**pre-mod(mdg4)-V Pre-mod(Mdg4)-V, isoform A, Drosophila melanogaster**

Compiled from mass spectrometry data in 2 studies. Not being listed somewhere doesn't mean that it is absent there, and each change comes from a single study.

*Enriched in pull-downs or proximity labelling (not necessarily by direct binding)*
meta-loop anchor L24_A32 DNA vs control DNA pull-down [DNA pull-downs of in vitro assembled chromatin from Drosophila melanogaster embryo extract incubated with adult head nuclear extract]: 10x (n=3)
hangover-FLAG anti-FLAG IP vs untagged control anti-FLAG IP [nuclear extracts of Drosophila S2 cells]: quantified only in hangover-FLAG IP (n=3)
hangover-GFP anti-GFP IP vs untagged control anti-GFP IP [nuclear extracts of Drosophila S2 cells]: quantified only in hangover-GFP IP (n=3)